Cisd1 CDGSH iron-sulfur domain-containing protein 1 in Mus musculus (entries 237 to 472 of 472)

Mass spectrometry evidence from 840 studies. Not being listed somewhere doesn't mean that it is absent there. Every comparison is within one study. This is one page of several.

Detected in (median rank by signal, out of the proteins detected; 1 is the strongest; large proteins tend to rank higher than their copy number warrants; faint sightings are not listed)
• tenocytes	#2000 of 6200 (1 study)
• naive CD4+ T cells	#1400 of 3100 (1 study)
• forearm bone	#2100 of 6400 (1 study)
• AML12 cells	#1700 of 4100 (3 studies, 1400 to 1800)
• KP-1 cells	#1600 of 3600 (1 study)
• lymph node T cells	#2200 of 7000 (1 study)
• CGR8 cells	#2100 of 6000 (1 study)
• aortic arch	#1200 of 1900 (2 studies, 880 to 1500)
• colon crypt stem cells	#1100 of 1600 (1 study)
• mast cells	#2200 of 6600 (1 study)
• spinal cord neural stem cells	#2000 of 5400 (1 study)
• forebrain	#1900 of 4700 (2 studies, 600 to 3100)
• pericytes	#1900 of 5000 (1 study)
• bone marrow monocytes	#1700 of 4100 (1 study)
• Hoxb8 progenitor cells	#1900 of 4800 (1 study)
• embryo head	#2400 of 7400 (1 study)
• activated splenocytes	#2000 of 5000 (1 study)
• sublingual gland	#1700 of 3900 (1 study)
• femur	#2200 of 6200 (1 study)
• E0771 cells	#2100 of 6000 (1 study)
• LLC cells	#2100 of 5500 (1 study)
• RIL-175 cells	#1200 of 1900 (1 study)
• muscle stem cells	#2200 of 5900 (2 studies, 1200 to 3100)
• full-grown oocytes	#1600 of 3200 (2 studies, 360 to 2800)
• neural stem cells	#1800 of 4000 (3 studies, 880 to 2000)
• blood myeloid cells	#2200 of 6000 (1 study)
• pancreatic epithelial cells	#2100 of 5400 (1 study)
• Paneth cells	#2000 of 4600 (1 study)
• activated B cells	#2600 of 7800 (2 studies, 2000 to 3100)
• cortical thymic epithelial cells	#1600 of 2900 (1 study)
• liver sinusoidal endothelial cells	#2400 of 6500 (1 study)
• skin	#1600 of 2700 (3 studies, 590 to 2000)
• mIMCD-3 cells	#2100 of 5100 (2 studies, 1000 to 3200)
• glomerular endothelial cells	#1900 of 4000 (1 study)
• MEF cells	#2100 of 5100 (1 study)
• ML-1 cells	#2500 of 7000 (1 study)
• cancer-associated fibroblasts	#2200 of 5500 (1 study)
• spinal cord macrophages	#2800 of 8400 (1 study)
• mesangial cells	#1800 of 3500 (1 study)
• BMA3.1A7 cells	#2300 of 5500 (1 study)
• Th2 cells	#2700 of 7200 (2 studies, 2500 to 2800)
• J774A.1 cells	#2500 of 5900 (1 study)
• bone marrow-derived dendritic cells	#1800 of 3200 (1 study)
• lens fiber cells	#1600 of 2300 (1 study)
• Paneth cells (Mus musculus with Salmonella enterica)	#2200 of 4600 (1 study)
• lung fibroblasts	#2700 of 7100 (1 study)
• T-cell blasts	#2100 of 4100 (1 study)
• bone marrow-derived macrophages	#2600 of 6200 (8 studies, middle half 2200 to 2700)
• kidney medullary cells	#2100 of 4200 (1 study)
• Pfa1 cells	#2100 of 4100 (1 study)
• cortical neurons (Mus musculus with West Nile virus)	#2300 of 4800 (1 study)
• LM3 cells	#2600 of 5800 (1 study)
• NSC-34 cells	#2700 of 6300 (1 study)
• neocortex	#2500 of 5100 (1 study)
• B cells	#2900 of 6800 (2 studies, 1400 to 4400)
• B16-F10 cells	#3000 of 7400 (1 study)
• lung neutrophils	#2200 of 3800 (1 study)
• bone marrow neutrophils	#2100 of 3400 (1 study)
• AML cells	#2700 of 5600 (1 study)
• immortalized macrophages	#2600 of 4900 (1 study)
• mammary xenograft tumor (Homo sapiens with Mus musculus)	#3400 of 8100 (1 study)
• Th17 cells	#2600 of 4600 (2 studies, 1500 to 3700)
• podocytes	#2800 of 5500 (2 studies, 1400 to 4300)
• skin fibroblasts	#2800 of 5400 (1 study)
• fetal liver HSPCs	#2400 of 3800 (1 study)
• back skin	#2400 of 3600 (1 study)
• neuroblastoma tumor	#3700 of 8200 (2 studies, 3200 to 4300)
• cortical astrocytes	#2600 of 3900 (2 studies, 720 to 4400)
• intestinal crypts	#2700 of 4100 (1 study)
• MH22a cells	#3500 of 6300 (1 study)
• midbrain	#3200 of 5100 (1 study)
• cardiac outflow tract	#3500 of 6200 (1 study)
• N9 microglia	#3800 of 6300 (1 study)

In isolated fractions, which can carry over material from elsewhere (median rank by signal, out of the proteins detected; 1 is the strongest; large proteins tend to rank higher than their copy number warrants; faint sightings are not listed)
• striatum, synaptic membranes	#94 of 2700 (2 studies, 16 to 170)
• retina, membranes	#63 of 1100 (1 study)
• brain, synaptosomes	#84 of 1800 (1 study)
• striatum, synaptic mitochondria	#67 of 1000 (1 study)
• brown adipocytes, mitochondria	#130 of 3200 (1 study)
• heart, membranes	#160 of 3800 (2 studies, 84 to 240)
• inferior colliculus, synaptosome-enriched P2 fraction	#200 of 4700 (1 study)
• kidney, mitochondria	#100 of 1100 (2 studies, 59 to 140)
• brain and spinal cord, myelin	#210 of 4400 (1 study)
• brain, RNA-bound proteins (XRNAX)	#84 of 670 (1 study)
• hippocampus, autophagic vesicles	#140 of 1800 (1 study)
• cortical neuron soma, soma	#260 of 5800 (1 study)
• testis, extracellular vesicles	#75 of 500 (1 study)
• liver, membranes	#200 of 3500 (1 study)
• brain, mitochondria	#160 of 2400 (3 studies, 37 to 280)
• kidney, extracted fraction	#160 of 2300 (1 study)
• GT1-7 cells, light organelle pellet	#200 of 3500 (1 study)
• kidney, integral membranes	#140 of 1700 (1 study)
• brain microvessels, microvascular fragments	#330 of 9100 (1 study)
• cerebral cortex, synaptosomes	#350 of 8100 (1 study)
• heart, integral membranes	#130 of 1100 (1 study)
• cerebellar neurons, axons	#130 of 1100 (1 study)
• prefrontal cortex, synaptic membranes	#230 of 3100 (1 study)
• skeletal muscle, mitochondria	#120 of 800 (2 studies, 110 to 120)
• GT1-7 cells, mitochondria	#250 of 3400 (1 study)
• synaptosomes	#200 of 2300 (2 studies, 200 to 210)
• hippocampus, P2 membrane fraction	#230 of 2900 (1 study)
• kidney, nuclear extract	#370 of 7200 (1 study)
• heart, mitochondria	#140 of 890 (15 studies, middle half 120 to 160)
• striatum, synaptosomes	#410 of 7800 (1 study)
• cerebellum, synaptic membranes	#280 of 3000 (1 study)
• sciatic nerve, myelin	#160 of 1000 (1 study)
• hippocampus, synaptosomes	#280 of 3100 (5 studies, 42 to 300)
• liver, mitochondria	#210 of 1600 (9 studies, middle half 140 to 310)
• skeletal muscle, soluble fraction	#290 of 3100 (1 study)
• embryonic stem cells, nucleus	#420 of 6700 (1 study)
• brown adipose tissue, mitochondria	#180 of 1100 (7 studies, 94 to 330)
• brain, synaptic vesicles	#310 of 3100 (1 study)
• cerebral cortex, synaptic membranes	#190 of 1100 (1 study)
• brain, myelin	#240 of 1600 (1 study)
• cortical neuron neurites, neurites	#400 of 4500 (1 study)
• skeletal muscle, myofibrillar fraction	#200 of 1100 (1 study)
• skeletal muscle, integral membranes	#200 of 1100 (1 study)
• liver, nuclear extract	#490 of 6500 (1 study)
• Neuro-2a cells, soluble fraction	#220 of 1300 (1 study)
• liver, cytoplasm	#510 of 6600 (1 study)
• hippocampus, synaptic membranes	#340 of 2900 (1 study)
• cortical neurons, axons	#240 of 1100 (1 study)
• retina photoreceptor segments, photoreceptor segments	#400 of 3000 (1 study)
• heart, decellularized extracellular matrix	#380 of 2600 (1 study)
• primary hepatocytes, insoluble fraction	#350 of 2200 (1 study)
• striatum synaptosomes, synaptosomes	#380 of 2500 (1 study)
• bone marrow, membranes	#710 of 8500 (1 study)
• brain, extracellular vesicles	#280 of 1300 (1 study)
• frontal cortex, synaptosomes	#430 of 3000 (1 study)
• stem cells, chromatin	#520 of 4300 (1 study)
• forebrain, integral membranes	#350 of 1900 (1 study)
• intestinal organoids, mitochondria	#430 of 2700 (1 study)
• cerebral cortex, synaptoneurosomes	#620 of 5500 (2 studies, 300 to 940)
• B16-F10 cells, protein aggregates	#320 of 1400 (1 study)
• brain, synaptoneurosomes	#650 of 4300 (1 study)
• gastrocnemius muscle, soluble fraction	#690 of 4300 (1 study)
• primary hepatocytes, culture medium	#590 of 2900 (1 study)
• lung, nuclear extract	#960 of 7400 (1 study)
• spinal cord, insoluble fraction	#690 of 3800 (1 study)
• urinary bladder, integral membranes	#490 of 1800 (1 study)
• lung, integral membranes	#550 of 2200 (1 study)
• neocortex, polysomes	#530 of 2000 (1 study)
• lung, insoluble fraction	#540 of 2000 (1 study)
• cerebral cortex, cytosol	#1200 of 8200 (1 study)
• brain, membranes	#820 of 3900 (3 studies, 200 to 820)
• tail tendon, soluble fraction	#680 of 2600 (1 study)
• brain, nucleus	#800 of 3100 (1 study)
• hepatic stellate cells, membranes	#1000 of 3900 (1 study)
• small intestinal epithelial cells, membranes	#1300 of 6400 (1 study)
• gonadal white adipocytes, culture medium	#1500 of 6900 (1 study)
• hippocampus, cytosol	#1800 of 7800 (1 study)

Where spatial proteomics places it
• mitochondrion	cortical neurons, primary neurons, liver, E14TG2a cells

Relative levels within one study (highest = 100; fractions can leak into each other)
• kidney mitochondria 100, liver mitochondria 94, heart mitochondria 58, brown adipose tissue mitochondria 47
• kidney 100, lung 17, thymus 3, spleen 3
• BV-2 cells 100, microglia 58, cultured microglia 43
• heart 100, brain 67, kidney 55, skeletal muscle 29, down to bone marrow 4
• dorsal spinal cord 100, dorsal root ganglion 31, sciatic nerve 30, paw skin 9
• retina 100, cone photoreceptors 50, rod photoreceptors 14
• fractions of 4T1 cells: 2800 g pellet 100, blebbisomes 47, large extracellular vesicles 23, motile vesicles 15, down to small extracellular vesicles 2

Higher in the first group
• angiotensin II infusion vs saline, in aorta segments of adult male Ldlr-/- mice: 1.9× (n=48)
• TLR9 ligand added vs none, in wild-type B cells stimulated with anti-IgM and anti-CD40, in splenic CD23+ B cells from mice, purified and stimulated in vitro: 1.5× (n=4)
• leukemia with heterozygous mutant IL7R vs control pro/pre-B cells, in sorted CD45-intermediate B220-intermediate IgM-negative pro- and pre-B cell precursors from bone marrow of mice: 3.8× (n=3)
• leukemia with homozygous mutant IL7R vs control pro/pre-B cells, in sorted CD45-intermediate B220-intermediate IgM-negative pro- and pre-B cell precursors from bone marrow of mice: 2.2× (n=3)
• 4 weeks vs 1 week of age, in brain of C57BL/6J mice: 2.9× (n=9)
• CD3/CD28 activation for 48 h vs non-stimulated, empty vector, in primary CD4+ T cells from mice transduced with an empty vector: 1.6× (n=4)
• LPS (24 h) vs untreated, in immortalized mouse macrophages (wild type): 1.5× (n=3)
• differentiated enterocyte-like state (Wnt inhibition with IWP-2) vs crypt-like state (Wnt stimulation with CHIR99021), in mini-gut organoids grown from mouse Lgr5+ intestinal stem cells in Matrigel: 1.7× (n=3)
• differentiated (Wnt inhibition, IWP-2) vs crypt-like (Wnt stimulation, CHIR99021), in mini-gut organoids grown in Matrigel from mouse Lgr5+ intestinal stem cells: 1.7× (n=3)
• 30% caloric restriction vs ad libitum feeding, both with vehicle, in kidney of adult male C57Bl6 mice: 1.6× (n=5)
• 4 weeks vs 1 week of age, in kidney of C57BL/6J mice: 4.7× (n=10)
• AML1-ETO-driven vs MLL-AF9-driven leukemia, in leukemia stem cell-enriched GFP+Kit+ bone marrow cells from mice transplanted with LSK cells transduced with an oncogene: 4.3× (n=4)
• IMT vs vehicle, both on a high-fat diet, in liver tissue of adult male C57BL/6N mice on a high-fat diet: 1.5× (n=3)
• IMT vs vehicle, both on a chow diet, in ultrapure mitochondria isolated from liver of adult male C57BL/6N mice on a chow diet: 1.6× (n=3)
• 4 weeks vs 1 week of age, in liver of C57BL/6J mice: 1.8× (n=10)
• postnatal day 15 vs day 10, in oocytes isolated from mouse ovaries: 3.2× (n=6)
• postnatal day 21 vs day 15, in oocytes isolated from mouse ovaries: 1.9× (n=6)
• cold (5 °C) vs thermoneutral (30 °C), 3 weeks, in subcutaneous white adipose tissue of male C57BL/6J mice: 3.4× (n=5)
• exercise training vs sedentary, in triceps muscle of mice: 1.6× (n=5)

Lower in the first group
• Lactobacillus reuteri lysate vs untreated, day 8 of differentiation, in 3T3-L1 adipocytes differentiated in culture: 2.3× (n=4)
• mTOR inhibitor (5 days) vs normal E4.5, in single pre-implantation mouse embryos: 1.8× (n=4)
• DSS colitis day 80 vs healthy, in decellularized extracellular matrix of colon from mice: 1.6× (n=5)
• wild-type C. rodentium-attached cells (6 dpi) vs uninfected, in EpCAM+ colonic epithelial cells sorted from distal colon of C57BL/6 mice: 1.7× (n=3)
• CRM12 C. rodentium-attached cells (6 dpi) vs uninfected, in EpCAM+ colonic epithelial cells sorted from distal colon of C57BL/6 mice: 1.5× (n=3)
• Usp30 knockout vs wild type, IL-2 maintained, in in vitro activated cytotoxic T lymphocytes from mouse, maintained in IL-2: 4.3× (n=4)
• Usp30 knockout vs wild type, both restimulated with anti-CD3 for 4.5 h, in in vitro activated cytotoxic T lymphocytes from mouse, maintained in IL-2: 3.2× (n=4)
• Usp30 knockout vs wild type, both restimulated with anti-CD3 for 4.5 h plus cycloheximide, in in vitro activated cytotoxic T lymphocytes from mouse, maintained in IL-2: 3.9× (n=4)
• XO vs XX wild type, in female 1.8 XX mouse embryonic stem cells: 1.6× (n=6)
• 72 h vs 0 h, in mouse embryonic stem cell-derived gastruloids: 1.9× (n=3)
• 96 h vs 0 h, in mouse embryonic stem cell-derived gastruloids: 2× (n=3)
• 120 h vs 0 h, in mouse embryonic stem cell-derived gastruloids: 2.1× (n=3)
• medium from Atg7 knockout adipocytes vs medium from wild type adipocytes, both on high-fat diet, in medium conditioned for 24 h by gonadal white adipose tissue adipocytes from high-fat-diet-fed mice: 2.1× (n=4)
• heterozygous Chchd10 mutant knock-in vs wild type, in heart tissue of mice: 1.7× (n=4)
• Mterf4 knockout vs control, in Percoll-purified mitochondria from hearts of mice: 1.5× (n=4)
• Lrpprc knockout vs control, in Percoll-purified mitochondria from hearts of mice: 1.8× (n=3)
• Rbm20 P635L knock-in vs wild type, in NP-40 soluble fraction of left ventricles of 14-17 week old mice: 1.4× (n=6)
• Rbm20 R636Q knock-in vs wild type, in NP-40 soluble fraction of left ventricles of 14-17 week old mice: 1.8× (n=6)
• day 4 neutrophils vs day 0 progenitors, control cells, in neutrophils differentiated from mouse Hoxb8 cells for 4 days vs mouse Hoxb8 cell-derived progenitors, before differentiation: 2.5× (n=3)
• wild-type Citrobacter rodentium infection vs uninfected, in intestinal epithelial cells isolated from the colon of mice: 1.6× (n=2)
• unilateral ureteral obstruction vs sham operation, in kidney of adult mice: 6.3× (n=5)
• CCl4 vs olive oil control, in liver of male C57BL/6 mice: 1.4× (n=3)
• hepatocyte-specific Atg7 knockout vs control, in cytoplasmic fraction of livers from 3-month-old C57BL/6 mice: 1.9×
• bleomycin-induced fibrosis at day 28 vs healthy day 0, in lung tissue of mice: 1.8× (n=4)
• bleomycin vs saline, in Vcan heterozygous mice, in lung tissue of mice: 1.9× (n=3)
• bleomycin (21 days) vs PBS, in wild type, in lung of adult C57BL/6J mice: 1.4× (n=3)
• Neisseria OMVs (50 µg/mL, 24 h) vs PBS, in mouse macrophages in culture: 1.6× (n=3)
• Ndufs4 knockout vs non-targeting control, in allograft tumors of mouse melanoma cells grown in C57BL/6 mice: 1.3× (n=4)
• 8F mini-oocytes (day 21) vs in vivo fully grown oocytes, in oocyte-like cells (mini-oocytes) induced in culture from mouse embryonic stem cells vs fully grown oocytes collected from ovaries of mice: 2.6× (n=3)
• valinomycin vs vehicle, in mouse NIH-3T3 fibroblasts: quantified only in DMSO control (n=3)
• Pkp2 conditional knockout vs control, in right ventricle of mice: 1.4× (n=5)
• Tmem232 knockout vs wild type, in sperm from the cauda epididymis of 8-week-old male mice: 1.7× (n=3)
• smooth muscle-specific LRP1 knockout vs wild type, in superior mesenteric artery of 14-week-old mice: 4.5× (n=4)
• proximal tubule megalin deletion vs Cre-negative control, before cardiac arrest and CPR, in 24 h urine collections from adult LRP2(fl/fl);apoE-Cre mice: 2.3× (n=2)

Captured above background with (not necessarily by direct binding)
• Aldh1l1-TurboID astrocyte pull-down vs no-TurboID control pull-down, in streptavidin pull-downs from cortex of adult mice: 23× (n=5)
• Advillin-Cre TurboID vs Cre-negative control, both given biotin water, in streptavidin pull-downs from L3-L5 dorsal root ganglia of adult mice fed biotin water: 9.4× (n=8)
• Advillin-Cre TurboID vs Cre-negative control, both given biotin water, in streptavidin pull-downs from plantar paw skin of adult mice fed biotin water: quantified only in TurboID peripheral terminals (n=9)
• SSBP1 antibody vs PABPC1 antibody, in antibody-guided proximity-labeling pull-downs from mouse RAW264.7 macrophage cells: 2.5× (n=3)
• FLAG knock-in pull-down vs control pull-down, in anti-FLAG pull-downs from testis of adult mice: quantified only in FLAG knock-in (n=2)

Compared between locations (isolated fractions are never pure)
• MoVes vs small EVs, in extracellular vesicles from mouse 4T1 breast cancer cells: 6.3× higher (n=3)
• MoVes vs large EVs, in extracellular vesicles from mouse 4T1 breast cancer cells: 1.7× lower (n=3)
• brain capillary fraction vs whole brain lysate, in Mus musculus: 2× lower (n=4)
• isolated brain endothelial cells vs full brain tissue, in Mus musculus: 2.1× lower (n=4)
• GFP-positive interneurons vs GFP-negative cells, both sham, in Mus musculus: 1.9× lower (n=6)
• dorsal spinal cord vs dorsal root ganglia, in Mus musculus: 3.3× higher (n=6)
• BFP-positive vs reporter-negative cells, in FACS-sorted cells from mouse embryonic stem cell-derived gastruloids: 2.6× higher (n=3)
• heart vs skeletal muscle mitochondria, fed, in Mus musculus mitochondria: 2.1× lower (n=5)
• kidney vs brain, in Mus musculus: 1.4× higher (n=2)
• kidney vs brain, in Mus musculus: 1.3× higher (n=2)
• kidney vs liver, ZT7, in Mus musculus nuclear extract: 1.8× higher (n=3)
• abscess vs cortex, 4 days post infection, in Mus musculus: 3× lower (n=3)
• lung vs kidney, in Mus musculus: 6.5× lower (n=3)
• lung vs liver, ZT10, in Mus musculus nuclear extract: 3.8× lower (n=3)
• pDC vs cDC2, in Mus musculus: 1.7× higher (n=4)
• podocytes vs endothelial cells, in Mus musculus: 1.7× higher (n=5)
• outer nuclear layer vs photoreceptor segments, in control mice, in Mus musculus: 17× lower (n=6)
• right atrium vs right ventricle, in heart tissue of mice: 2× lower (n=3)
• TIS vs parental cell lysate, in Mus musculus T-cell blasts: 3.9× lower (n=3)
• exosomes vs parental cell lysate, in Mus musculus T-cell blasts: 3.1× lower (n=3)